SERPIN domain-containing protein (LOC106504547), Sus scrofa [A0A287AGW0]

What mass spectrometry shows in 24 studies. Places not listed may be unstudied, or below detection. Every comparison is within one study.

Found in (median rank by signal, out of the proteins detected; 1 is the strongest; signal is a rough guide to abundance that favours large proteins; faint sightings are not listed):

- stomach pylorus — #95 of 3000 (1 study)
- lung — #120 of 4600 (1 study)
- blood serum — #40 of 320 (1 study)
- cecum — #200 of 3500 (1 study)
- cerebrospinal fluid — #100 of 740 (1 study)
- lung lower lobe — #230 of 3200 (1 study)
- distal colon — #240 of 3200 (1 study)
- lung — #360 of 6100 (1 study)
- lung upper lobe — #250 of 2900 (1 study)
- small intestine submucosa — #180 of 1300 (1 study)
- ileum — #300 of 3300 (1 study)
- duodenum — #330 of 3500 (1 study)
- proximal colon — #400 of 3500 (1 study)
- liver — #520 of 5600 (1 study)
- heart — #260 of 1400 (1 study)
- ileal contents — #150 of 270 (1 study)
- skeletal muscle — #290 of 780 (1 study)
- stomach fundus — #540 of 2400 (1 study)
- vocal fold — #480 of 1600 (1 study)
- heart left ventricle — #760 of 2400 (2 studies, 720 to 810)
- kidney — #970 of 3300 (1 study)
- pancreas — #1900 of 6000 (1 study)
- fermented sausage (Sus scrofa with Lactococcus lactis) — #1100 of 1900 (1 study)
- heart — #1300 of 2400 (1 study)
- endometrium — #2300 of 5100 (1 study)
- anterior pituitary cells — #2800 of 6400 (1 study)
- granulosa cells — #2000 of 3100 (1 study)
- jejunum — #2400 of 3500 (1 study)

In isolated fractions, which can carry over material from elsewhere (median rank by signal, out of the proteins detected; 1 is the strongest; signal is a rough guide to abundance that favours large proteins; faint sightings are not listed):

- blood plasma, depleted of abundant proteins — #10 of 1100 (1 study)

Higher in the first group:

- 240 days vs 60 days of age — backfat of Ningxiang barrow pigs — 1.8x (n=3)
- 360 days vs 60 days of age — backfat of Ningxiang barrow pigs — 1.7x (n=3)
- meningitis caused by Streptococcus suis vs healthy — blood serum of weaned male Large White piglets — 1.9x (n=10)
- Duchenne muscular dystrophy model (DMD exon 52 deletion) vs wild type — skeletal muscle (tibialis cranialis) of 3.5-month-old pigs — 3.4x (n=3)